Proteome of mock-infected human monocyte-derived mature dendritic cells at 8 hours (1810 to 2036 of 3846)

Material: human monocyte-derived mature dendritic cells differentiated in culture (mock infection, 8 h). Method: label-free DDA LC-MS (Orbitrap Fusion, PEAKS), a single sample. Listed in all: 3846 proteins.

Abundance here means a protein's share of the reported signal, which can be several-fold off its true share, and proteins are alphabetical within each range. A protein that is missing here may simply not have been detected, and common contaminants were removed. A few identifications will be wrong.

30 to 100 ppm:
Sedoheptulokinase (A0A0B4J2A0)
ATP-binding cassette sub-family D member 3 (ABCD3) [P28288]
Phosphatidylserine lipase ABHD16A (ABHD16A) [O95870]
Acetyl-CoA carboxylase 1 (ACACA) [Q13085]
Arf-GAP with coiled-coil, ANK repeat and PH domain-containing protein 2 (ACAP2) [Q15057]
Actin-related protein 10 (ACTR10) [Q9NZ32]
Adenosylhomocysteinase 3 (AHCYL2) [Q96HN2]
Adenylate kinase 4, mitochondrial (AK4) [P27144]
RAC-alpha serine/threonine-protein kinase (AKT1) [P31749]
Aldehyde dehydrogenase X, mitochondrial (ALDH1B1) [P30837]
Chitobiosyldiphosphodolichol beta-mannosyltransferase (ALG1) [Q9BT22]
Methylthioribulose-1-phosphate dehydratase (APIP) [Q96GX9]
Rho GTPase-activating protein 18 (ARHGAP18) [Q8N392]
Rho GTPase-activating protein 30 (ARHGAP30) [Q7Z6I6]
Rho GTPase-activating protein 4 (ARHGAP4) [E7EQN5]
Rho guanine nucleotide exchange factor 7 (ARHGEF7) [B1ALK7]
Argininosuccinate lyase (ASL) [P04424]
Ubiquitin-like modifier-activating enzyme ATG7 (ATG7) [O95352]
Sarcoplasmic/endoplasmic reticulum calcium ATPase 3 (ATP2A3) [Q93084]
Methylglutaconyl-CoA hydratase, mitochondrial (AUH) [Q13825]
BRISC and BRCA1-A complex member 2 (BABAM2) [Q9NXR7]
Branched-chain-amino-acid aminotransferase (BCAT2) [M0QXF9]
BRO1 domain-containing protein BROX (BROX) [Q5VW32]
Tyrosine-protein kinase BTK (BTK) [Q06187]
Ester hydrolase C11orf54 (C11orf54) [Q9H0W9]
Complement C3 (C3) [P01024]
Cysteine--tRNA ligase cytoplasmic (CARS) [B4DKY1]
Coiled-coil domain-containing protein 6 (CCDC6) [Q16204]
CD180 antigen (CD180) [Q99467]
CD99 antigen (CD99) [P14209]
Ceramide transfer protein (CERT1) [Q9Y5P4]
Choline/ethanolamine kinase (CHKB) [Q9Y259]
Chromatin target of PRMT1 protein (CHTOP) [Q9Y3Y2]
CDGSH iron-sulfur domain-containing protein 1 (CISD1) [Q9NZ45]
H(+)/Cl(-) exchange transporter 7 (CLCN7) [P51798]
Methylosome subunit pICln (CLNS1A) [E9PMI6]
ATP-dependent Clp protease proteolytic subunit, mitochondrial (CLPP) [Q16740]
N-acylneuraminate cytidylyltransferase (CMAS) [Q8NFW8]
2',3'-cyclic-nucleotide 3'-phosphodiesterase (CNP) [P09543]
COMM domain-containing protein 9 (COMMD9) [Q9P000]
COP9 signalosome complex subunit 4 (COPS4) [Q9BT78]
Oxygen-dependent coproporphyrinogen-III oxidase, mitochondrial (CPOX) [P36551]
Cytokine receptor-like factor 3 (CRLF3) [Q8IUI8]
Casein kinase II subunit alpha' (CSNK2A2) [P19784]
Cleavage stimulation factor subunit 2 (CSTF2) [P33240]
CTP synthase 1 (CTPS1) [P17812]
Cullin-2 (CUL2) [A0A0A0MTN0]
Cullin-4A (CUL4A) [Q13619]
Cullin-5 (CUL5) [Q93034]
Aspartate--tRNA ligase, mitochondrial (DARS2) [Q6PI48]
Lariat debranching enzyme (DBR1) [Q9UK59]
Probable ATP-dependent RNA helicase DDX23 (DDX23) [Q9BUQ8]
DENN domain-containing protein 4B (DENND4B) [O75064]
D-glutamate cyclase, mitochondrial (DGLUCY) [Q7Z3D6]
Dehydrogenase/reductase SDR family member 11 (DHRS11) [Q6UWP2]
Putative dehydrogenase/reductase SDR family member 4-like 1 (DHRS4L1) [P0CG22]
Putative pre-mRNA-splicing factor ATP-dependent RNA helicase DHX32 (DHX32) [Q7L7V1]
H/ACA ribonucleoprotein complex subunit DKC1 (DKC1) [O60832]
Dynamin-1-like protein (DNM1L) [O00429]
D-aminoacyl-tRNA deacylase 1 (DTD1) [Q8TEA8]
Cytoplasmic dynein 1 light intermediate chain 2 (DYNC1LI2) [O43237]
EH domain-binding protein 1-like protein 1 (EHBP1L1) [Q8N3D4]
Eukaryotic translation initiation factor 2A (EIF2A) [Q9BY44]
Translation initiation factor eIF2B subunit alpha (EIF2B1) [Q14232]
Engulfment and cell motility protein 2 (ELMO2) [Q5JVZ5]
Beta-enolase (ENO3) [P13929]
Band 4.1-like protein 3 (EPB41L3) [A8K968]
Extended synaptotagmin-2 (ESYT2) [A0A087WXU3]
Oxaloacetate tautomerase FAHD1, mitochondrial (FAHD1) [Q6P587]
Phenylalanine--tRNA ligase beta subunit (FARSB) [Q9NSD9]
Low affinity immunoglobulin gamma Fc region receptor II-b (FCGR2B) [P31994]
Pre-mRNA 3'-end-processing factor FIP1 (FIP1L1) [Q6UN15]
Peptidyl-prolyl cis-trans isomerase FKBP8 (FKBP8) [Q14318]
Guanylate-binding protein 2 (GBP2) [P32456]
ADP-ribosylation factor-binding protein GGA1 (GGA1) [Q9UJY5]
GTPase IMAP family member 1 (GIMAP1) [Q8WWP7]
Glia maturation factor beta (GMFB) [P60983]
Guanine nucleotide-binding protein subunit gamma (GNG2) [G3V3J9]
N-acetylglucosamine-6-sulfatase (GNS) [H7C3P4]
GTP-binding protein 1 (GTPBP1) [O00178]
Beta-glucuronidase (GUSB) [P08236]
Holocytochrome c-type synthase (HCCS) [P53701]
Hepatoma-derived growth factor-related protein 2 (HDGFL2) [Q7Z4V5]
HLA class I histocompatibility antigen, alpha chain E (HLA-E) [P13747]
High mobility group protein B3 (HMGB3) [E9PES6]
Heterochromatin protein 1-binding protein 3 (HP1BP3) [Q5SSJ5]
HCLS1-binding protein 3 (HS1BP3) [Q53T59]
11-beta-hydroxysteroid dehydrogenase 1 (HSD11B1) [P28845]
Estradiol 17-beta-dehydrogenase 11 (HSD17B11) [D6RCD0]
Heat shock-related 70 kDa protein 2 (HSPA2) [P54652]
Interferon-induced 35 kDa protein (IFI35) [P80217]
Cation-independent mannose-6-phosphate receptor (IGF2R) [P11717]
Inhibitor of nuclear factor kappa-B kinase subunit beta (IKBKB) [O14920]
MICOS complex subunit MIC60 (IMMT) [Q16891]
Ras GTPase-activating-like protein IQGAP2 (IQGAP2) [E7EWC2]
Immunity-related GTPase family Q protein (IRGQ) [Q8WZA9]
Isovaleryl-CoA dehydrogenase mitochondrial (IVD) [A0A0A0MT83]
Alpha-ketoglutarate dehydrogenase component 4 (KGD4) [P82909]
Kynurenine 3-monooxygenase (KMO) [O15229]
Phospholysine phosphohistidine inorganic pyrophosphate phosphatase (LHPP) [Q9H008]
LIM domain and actin-binding protein 1 (LIMA1) [F8VQE1]
Lysosomal acid lipase/cholesteryl ester hydrolase (LIPA) [P38571]
Alpha-2-macroglobulin receptor-associated protein (LRPAP1) [P30533]
Mitogen-activated protein kinase kinase kinase kinase 4 (MAP4K4) [E7ENQ1]
Mitogen-activated protein kinase 13 (MAPK13) [O15264]
Mitogen-activated protein kinase 14 (MAPK14) [Q16539]
Methylcrotonoyl-CoA carboxylase beta chain, mitochondrial (MCCC2) [Q9HCC0]
Melanotransferrin (MELTF) [P08582]
Protein MEMO1 (MEMO1) [Q9Y316]
Methylsterol monooxygenase 1 (MSMO1) [Q15800]
NEDD4-binding protein 1 (N4BP1) [O75113]
N-alpha-acetyltransferase 50 (NAA50) [E7EQ69]
NEDD8-activating enzyme E1 regulatory subunit (NAE1) [Q13564]
Alpha-N-acetylgalactosaminidase (NAGA) [P17050]
NADH dehydrogenase [ubiquinone] 1 alpha subcomplex subunit 2 (NDUFA2) [O43678]
NADH dehydrogenase [ubiquinone] 1 alpha subcomplex subunit 7 (NDUFA7) [O95182]
NADH dehydrogenase [ubiquinone] 1 alpha subcomplex subunit 9, mitochondrial (NDUFA9) [Q16795]
NADH dehydrogenase [ubiquinone] 1 beta subcomplex subunit 8, mitochondrial (NDUFB8) [O95169]
NADH dehydrogenase [ubiquinone] iron-sulfur protein 4, mitochondrial (NDUFS4) [O43181]
NADH dehydrogenase [ubiquinone] iron-sulfur protein 8 mitochondrial (NDUFS8) [E9PPW7]
Serine/threonine-protein kinase Nek7 (NEK7) [Q8TDX7]
NAD(P)H dehydrogenase [quinone] 1 (NQO1) [P15559]
Nuclear mitotic apparatus protein 1 (NUMA1) [A0A087WY61]
Oxysterol-binding protein-related protein 8 (OSBPL8) [Q9BZF1]
Deubiquitinase OTUD6B (OTUD6B) [Q8N6M0]
Esterase OVCA2 (OVCA2) [Q8WZ82]
Ethanolamine-phosphate cytidylyltransferase (PCYT2) [Q99447]
Retinal rod rhodopsin-sensitive cGMP 3',5'-cyclic phosphodiesterase subunit delta (PDE6D) [O43924]
Peroxisomal membrane protein 11B (PEX11B) [O96011]
Peroxisomal membrane protein PEX14 (PEX14) [O75381]
Phosphoribosylformylglycinamidine synthase (PFAS) [O15067]
Pirin (PIR) [O00625]
Phospholipase A-2-activating protein (PLAA) [Q9Y263]
POTE ankyrin domain family member F (POTEF) [A5A3E0]
Liprin-beta-2 (PPFIBP2) [Q8ND30]
Peptidyl-prolyl cis-trans isomerase-like 1 (PPIL1) [Q9Y3C6]
Protein phosphatase 1G (PPM1G) [O15355]
Serine/threonine-protein phosphatase 2A 55 kDa regulatory subunit B alpha isoform (PPP2R2A) [P63151]
Serine/threonine-protein phosphatase 2A 56 kDa regulatory subunit delta isoform (PPP2R5D) [Q14738]
Serine/threonine-protein phosphatase 2B catalytic subunit beta isoform (PPP3CB) [P16298]
Serine/threonine-protein phosphatase 4 regulatory subunit 3A (PPP4R3A) [Q6IN85]
Interferon-inducible double-stranded RNA-dependent protein kinase activator A (PRKRA) [O75569]
Protein arginine N-methyltransferase 5 (PRMT5) [O14744]
U4/U6 small nuclear ribonucleoprotein Prp31 (PRPF31) [Q8WWY3]
Ribose-phosphate pyrophosphokinase 1 (PRPS1) [P60891]
Phosphoribosyl pyrophosphate synthase-associated protein 2 (PRPSAP2) [O60256]
26S proteasome non-ATPase regulatory subunit 5 (PSMD5) [Q16401]
Peptidyl-tRNA hydrolase 2 mitochondrial (PTRH2) [J3KQ48]
Poly(U)-binding-splicing factor PUF60 (PUF60) [A0A0J9YVP6]
Transcriptional regulator protein Pur-beta (PURB) [Q96QR8]
Dihydropteridine reductase (QDPR) [P09417]
Queuosine 5'-phosphate N-glycosylase/hydrolase (QNG1) [Q5T6V5]
Ras-related protein Rab-13 (RAB13) [P51153]
Ras-related protein Rab-35 (RAB35) [Q15286]
Ras-related protein Rab-4A (RAB4A) [P20338]
Ras-related protein Ral-A (RALA) [P11233]
Rap1 GTPase-GDP dissociation stimulator 1 (RAP1GDS1) [P52306]
RNA-binding protein 4 (RBM4) [Q9BWF3]
Recombining binding protein suppressor of hairless (RBPJ) [Q06330]
Reticulocalbin-2 (RCN2) [Q14257]
Reticulophagy regulator 3 (RETREG3) [Q86VR2]
Regulator of G-protein signaling 10 (RGS10) [O43665]
Chaperone Ric-8A (RIC8A) [Q9NPQ8]
Ras and Rab interactor 3 (RIN3) [A0A087WWY9]
Regulation of nuclear pre-mRNA domain-containing protein 1B (RPRD1B) [Q9NQG5]
40S ribosomal protein S4 Y isoform 1 (RPS4Y1) [C9JEH7]
Ras-related GTP-binding protein C (RRAGC) [Q9HB90]
Reticulon (RTN4) [F8W914]
Protein RUFY3 (RUFY3) [Q7L099]
Spliceosome associated factor 3, U4/U6 recycling protein (SART3) [Q15020]
Ribosome maturation protein SBDS (SBDS) [A0A087X020]
Stromal cell-derived factor 2 (SDF2) [Q99470]
Translocation protein SEC62 (SEC62) [Q99442]
Serpin H1 (SERPINH1) [P50454]
Splicing factor 3B subunit 5 (SF3B5) [Q9BWJ5]
Splicing factor 3B subunit 6 (SF3B6) [Q9Y3B4]
Small glutamine-rich tetratricopeptide repeat-containing protein beta (SGTB) [Q96EQ0]
Signaling lymphocytic activation molecule (SLAMF1) [Q13291]
SLAM family member 7 (SLAMF7) [Q9NQ25]
Mitochondrial glutathione transporter SLC25A40 (SLC25A40) [Q8TBP6]
Solute carrier family 2, facilitated glucose transporter member 6 (SLC2A6) [Q9UGQ3]
STE20-like serine/threonine-protein kinase (SLK) [Q9H2G2]
SWI/SNF-related matrix-associated actin-dependent regulator of chromatin subfamily E member 1 (SMARCE1) [Q969G3]
Structural maintenance of chromosomes protein 1A (SMC1A) [Q14683]
WD40 repeat-containing protein SMU1 (SMU1) [Q2TAY7]
U1 small nuclear ribonucleoprotein A (SNRPA) [P09012]
Sorbitol dehydrogenase (SORD) [Q00796]
Protein spinster homolog 1 (SPNS1) [Q9H2V7]
Signal recognition particle receptor subunit beta (SRPRB) [Q9Y5M8]
Serine/arginine-rich-splicing factor 4 (SRSF4) [A0A0D9SEM4]
Serine/arginine-rich splicing factor 9 (SRSF9) [Q13242]
Protein phosphatase Slingshot homolog 1 (SSH1) [Q8WYL5]
Signal transducing adapter molecule 1 (STAM) [Q92783]
Syntaxin-11 (STX11) [O75558]
Inactive C-alpha-formylglycine-generating enzyme 2 (SUMF2) [Q8NBJ7]
Small ubiquitin-related modifier 1 (SUMO1) [P63165]
TBC1 domain family member 10A (TBC1D10A) [Q9BXI6]
Transcription elongation factor A protein 1 (TCEA1) [P23193]
Mitochondrial import inner membrane translocase subunit Tim9 (TIMM9) [Q9Y5J7]
Tight junction protein 2 (TJP2) [Q9UDY2]
TNFAIP3-interacting protein 1 (TNIP1) [Q15025]
Mitochondrial import receptor subunit TOM40 homolog (TOMM40) [O96008]
Tumor protein p53-inducible protein 11 (TP53I11) [U3KQ32]
Telomerase RNA component interacting RNase (TRIR) [Q9BQ61]
tRNA (uracil-5-)-methyltransferase homolog A (TRMT2A) [F2Z2W7]
Tubulin gamma-1 chain (TUBG1) [P23258]
Alpha-taxilin (TXLNA) [P40222]
U2 snRNP-associated SURP motif-containing protein (U2SURP) [E7ET15]
NEDD8-activating enzyme E1 catalytic subunit (UBA3) [Q8TBC4]
Ubiquitin-like modifier-activating enzyme 5 (UBA5) [E7EQ61]
NEDD8-conjugating enzyme UBE2F (UBE2F) [C9J9P8]
UDP-glucose 6-dehydrogenase (UGDH) [O60701]
Protein unc-93 homolog B1 (UNC93B1) [Q9H1C4]
Vesicle-associated membrane protein-associated protein B/C (VAPB) [O95292]
Proto-oncogene vav (VAV1) [P15498]
Vacuolar protein sorting-associated protein 18 homolog (VPS18) [Q9P253]
Vacuolar protein sorting-associated protein 26B (VPS26B) [Q4G0F5]
Vacuolar protein sorting-associated protein 28 homolog (VPS28) [Q9UK41]
Vacuolar protein sorting-associated protein 33A (VPS33A) [Q96AX1]
Vesicle transport through interaction with t-SNAREs homolog 1B (VTI1B) [Q9UEU0]
von Willebrand factor A domain-containing protein 5A (VWA5A) [O00534]
WD repeat-containing protein 37 (WDR37) [Q9Y2I8]
WD repeat-containing protein 44 (WDR44) [Q5JSH3]
Methylosome protein WDR77 (WDR77) [Q9BQA1]
WD repeat domain phosphoinositide-interacting protein 2 (WIPI2) [Q9Y4P8]
Synaptobrevin homolog YKT6 (YKT6) [O15498]
Zinc finger protein 706 (ZNF706) [Q9Y5V0]